Title: Proteins captured by heme probe IW28 from Pseudomonas aeruginosa PAO1

Pseudomonas aeruginosa PAO1 cells were labelled with IW28, one of a panel of heme-based chemical probes with a clickable handle. Probe-labelled proteins were clicked to biotin, captured on streptavidin and compared with a DMSO control processed in parallel. Enrichment over the control marks candidate heme-binding proteins.

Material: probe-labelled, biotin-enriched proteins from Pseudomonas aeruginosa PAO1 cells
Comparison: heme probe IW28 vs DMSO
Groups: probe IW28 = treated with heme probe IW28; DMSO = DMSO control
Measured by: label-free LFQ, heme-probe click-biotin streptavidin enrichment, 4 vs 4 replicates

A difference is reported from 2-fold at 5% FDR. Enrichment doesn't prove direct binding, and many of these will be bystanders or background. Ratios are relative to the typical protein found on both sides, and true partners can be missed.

Of 2357 proteins compared, 101 were enriched.

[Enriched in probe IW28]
pigA (Heme oxygenase PigA) [G3XCZ8]; 100-fold
ccmE (Cytochrome c-type biogenesis protein CcmE) [Q9I3N3]; 63-fold
exaB (Cytochrome c550) [Q9I2C5]; 37-fold
PA2266 (Probable cytochrome c) [Q9I1K7]; 30-fold
nirS (Nitrite reductase) [P24474]; 20-fold
ccoP2 (Cbb3-type cytochrome c oxidase subunit) [Q9I3G2]; 16-fold
tusA (Sulfur carrier protein TusA) [Q9I3F3]; 12-fold
PA2033 (FAD-binding FR-type domain-containing protein) [Q9I282]; 6-fold
PA4440 (Thioesterase domain-containing protein) [Q9HVX5]; 4.6-fold
osmC (Osmotically inducible protein OsmC) [Q9I773]; 4.6-fold
hscB (Co-chaperone protein HscB homolog) [Q9HXJ1]; 3.9-fold
PA3668 (SufE domain-containing protein) [Q9HXX2]; 3.8-fold
braG (High-affinity branched-chain amino acid transport ATP-binding protein BraG) [P21630]; 3.7-fold
PA1006 (UPF0033 domain-containing protein) [Q9I4W7]; 3.7-fold
selU (tRNA 2-selenouridine synthase) [Q9I382]; 3.6-fold
PA4505 (Probable ATP-binding component of ABC transporter) [Q9HVR6]; 3.4-fold
usg (USG-1 protein homolog) [O87014]; 3.3-fold
hprA (Glycerate dehydrogenase) [Q9HVG5]; 3.3-fold
PA2345 (Pyr_redox_2 domain-containing protein) [Q9I1D3]; 3.3-fold
plsX (Phosphate acyltransferase) [Q9HZN5]; 3.2-fold
dauB (NAD(P)H-dependent anabolic L-arginine dehydrogenase DauB) [Q9HXE4]; 3.1-fold
coaX (Type III pantothenate kinase) [Q9HWC1]; 3-fold
algQ (Transcriptional regulatory protein AlgQ) [P15275]; 2.9-fold
rimO (Ribosomal protein uS12 methylthiotransferase RimO) [Q9I541]; 2.8-fold
nth (Endonuclease III) [Q9HYB4]; 2.8-fold
PA0356 (HDOD domain-containing protein) [Q9I6D7]; 2.8-fold
PA5437 (Probable transcriptional regulator) [Q9HTC9]; 2.8-fold
PA2366 (Uricase PuuD) [Q9I1B3]; 2.7-fold
ccoO2 (Cytochrome c oxidase, cbb3-type, CcoO subunit) [Q9I3G1]; 2.7-fold
PA1829 (APH domain-containing protein) [Q9I2R6]; 2.7-fold
PA2843 (Phospho-2-dehydro-3-deoxyheptonate aldolase) [Q9I000]; 2.7-fold
PA0942 (Probable transcriptional regulator) [Q9I516]; 2.7-fold
proC (Pyrroline-5-carboxylate reductase) [P22008]; 2.7-fold
PA4734 (DUF2236 domain-containing protein) [Q9HV65]; 2.6-fold
PA1136 (Probable transcriptional regulator) [Q9I4J9]; 2.6-fold
earP (Protein-arginine rhamnosyltransferase) [Q9HZZ1]; 2.5-fold
PA3226 (Probable hydrolase) [Q9HZ14]; 2.5-fold
aroE (Shikimate dehydrogenase (NADP(+))) [P43904]; 2.5-fold
mexR (Multidrug resistance operon repressor) [P52003]; 2.5-fold
rlmN (Dual-specificity RNA methyltransferase RlmN) [Q51385]; 2.5-fold
PA2824 (Histidine kinase) [Q9I019]; 2.4-fold
ohrR (OhrR) [Q9HZZ4]; 2.4-fold
iscU (Iron-sulfur cluster assembly scaffold protein IscU) [Q9HXI9]; 2.4-fold
PA4079 (Probable dehydrogenase) [Q9HWU9]; 2.4-fold
glyS (Glycine--tRNA ligase beta subunit) [Q9I7B8]; 2.4-fold
mrcA (Penicillin-binding protein 1A) [Q07806]; 2.4-fold
PA3197 (SMC-Scp complex subunit ScpB) [Q9HZ43]; 2.4-fold
anr (Transcriptional activator protein anr) [P23926]; 2.4-fold
PA2667 (MvaT DNA-binding domain-containing protein) [Q9I0H1]; 2.3-fold
sseA (Probable 3-mercaptopyruvate sulfurtransferase) [Q9I452]; 2.3-fold
antC (Anthranilate dioxygenase reductase) [Q9I0W8]; 2.3-fold
era (GTPase Era) [Q9XCX8]; 2.3-fold
PA3046 (DUF469 domain-containing protein) [Q9HZG2]; 2.3-fold
PA3256 (Probable oxidoreductase) [Q9HYY4]; 2.3-fold
sdaA (L-serine dehydratase) [Q9I139]; 2.3-fold
galU (UTP--glucose-1-phosphate uridylyltransferase) [Q9I291]; 2.3-fold
pvdF (Pyoverdine synthetase F) [Q9I184]; 2.3-fold
tmk (Thymidylate kinase) [Q9HZN8]; 2.3-fold
panC (Pantothenate synthetase) [Q9HV69]; 2.3-fold
fabI (Enoyl-[acyl-carrier-protein] reductase [NADH] FabI) [Q9ZFE4]; 2.2-fold
PA3760 (Phosphoenolpyruvate--protein phosphotransferase) [Q9HXN5]; 2.2-fold
carB (Carbamoyl phosphate synthase large chain) [P38100]; 2.2-fold
PA2820 (Uncharacterized protein) [Q9I023]; 2.2-fold
PA1742 (Probable amidotransferase) [Q9I2Z5]; 2.2-fold
PA2555 (Probable AMP-binding enzyme) [Q9I0S9]; 2.2-fold
PA2169 (DUF2383 domain-containing protein) [Q9I1U6]; 2.2-fold
PA1088 (Methyltranfer_dom domain-containing protein) [Q9I4P1]; 2.2-fold
PA1402 (O-methyltransferase) [Q9I3U2]; 2.2-fold
PA2601 (Probable transcriptional regulator) [Q9I0N6]; 2.2-fold
mupP (N-acetylmuramic acid 6-phosphate phosphatase) [Q9HZ62]; 2.2-fold
PA4753 (Probable RNA-binding protein PA4753) [P95453]; 2.2-fold
creB (Two-component response regulator CreB) [Q9I655]; 2.1-fold
PA3215 (Probable transcriptional regulator) [Q9HZ25]; 2.1-fold
PA2323 (Probable glyceraldehyde-3-phosphate dehydrogenase) [Q9I1F5]; 2.1-fold
PA3733 (CoA transferase) [Q9HXQ9]; 2.1-fold
PA5093 (Probable histidine/phenylalanine ammonia-lyase) [Q9HU90]; 2.1-fold
nqrF (Na(+)-translocating NADH-quinone reductase subunit F) [Q9HZL1]; 2.1-fold
sdhB (Succinate dehydrogenase (B subunit)) [Q9I3D4]; 2.1-fold
putA (Bifunctional protein PutA) [Q9I5F6]; 2.1-fold
PA2826 (Glutathione peroxidase) [Q9I017]; 2.1-fold
gpsA (Glycerol-3-phosphate dehydrogenase [NAD(P)+]) [Q9I3A8]; 2.1-fold
PA2956 (Elp3 domain-containing protein) [Q9HZP2]; 2.1-fold
PA2535 (Probable oxidoreductase) [Q9I0U9]; 2.1-fold
PA3312 (Probable 3-hydroxyisobutyrate dehydrogenase) [Q9HYT2]; 2.1-fold
PA2582 (ProQ domain-containing protein) [Q9I0Q4]; 2.1-fold
PA2491 (Probable oxidoreductase) [Q9I0Z1]; 2.1-fold
fadD2 (Long-chain-fatty-acid--CoA ligase) [Q9HYU3]; 2.1-fold
PA2683 (Probable serine/threonine dehydratase, degradative) [Q9I0F5]; 2-fold
alkT (Rubredoxin-NAD(+) reductase) [Q9HTK9]; 2-fold
cheR1 (Chemotaxis protein methyltransferase 1) [O87131]; 2-fold
rpmG (Large ribosomal subunit protein bL33) [Q9HTN9]; 2-fold
PA1551 (Probable ferredoxin) [Q9I3G6]; 2-fold
atpH (ATP synthase subunit delta) [Q9HT17]; 2-fold
nuoB (NADH-quinone oxidoreductase subunit B) [Q9I0K0]; 2-fold
PA4068 (Probable epimerase) [Q9HWW0]; 2-fold
alaS (Alanine--tRNA ligase) [Q9I553]; 2-fold
PA4021 (Probable transcriptional regulator) [Q9HX06]; 2-fold
PA2162 (Probable glycosyl hydrolase) [Q9I1V3]; 2-fold
PA4486 (CMD domain-containing protein) [Q9HVT5]; 2-fold

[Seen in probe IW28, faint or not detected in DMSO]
PA4778 (Uncharacterized HTH-type transcriptional regulator PA4778) [Q9HV30]; 4/4 replicates
napB (Periplasmic nitrate reductase, electron transfer subunit) [Q9I4G4]; 4/4 replicates

The heme oxygenase PigA and the cytochrome c maturation chaperone CcmE are the most enriched proteins. They are followed by several hemoproteins, including cytochrome c550, the cd1 nitrite reductase NirS and the cbb3 oxidase subunits CcoP2 and CcoO2. Iron-sulfur cluster assembly factors such as HscB and a SufE-domain protein also appear.